== Organic molecules identified in California coastal seawater during a spring 2020 red tide ==

Seawater was collected during a red tide, a dense bloom of phytoplankton that discolours coastal water, off California in April and May 2020. The total organic matter in the water was analysed by liquid chromatography with tandem mass spectrometry in positive ion mode. Fragment spectra were collected both by standard data-dependent acquisition and by an iterative method that schedules fragmentation across repeated runs to reach more of the detected features. Compounds were named by matching these spectra to reference libraries.

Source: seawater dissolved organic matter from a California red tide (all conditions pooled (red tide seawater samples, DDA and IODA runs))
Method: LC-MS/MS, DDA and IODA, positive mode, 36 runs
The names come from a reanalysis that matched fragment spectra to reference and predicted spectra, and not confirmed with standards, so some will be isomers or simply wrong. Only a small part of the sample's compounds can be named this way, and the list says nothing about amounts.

Compound	Runs found in
Dihydroactinidiolide	35/36
Loliolide	28/36
Lumichrome	28/36
Asparaginyl-phenylalanine	26/36
Glycyl-phenylalanine	26/36
Kynurenine	17/36
Phe-Gln	13/36
Asp-Phe	11/36
N6-Succinyladenosine	4/36
Tyrosyl-proline	2/36

Loliolide and dihydroactinidiolide are breakdown products of carotenoid pigments and are commonly found in seawater where algae grow. Lumichrome forms when riboflavin is degraded by light. Several of the named compounds are small dipeptides containing phenylalanine, which are likely products of protein breakdown in the bloom.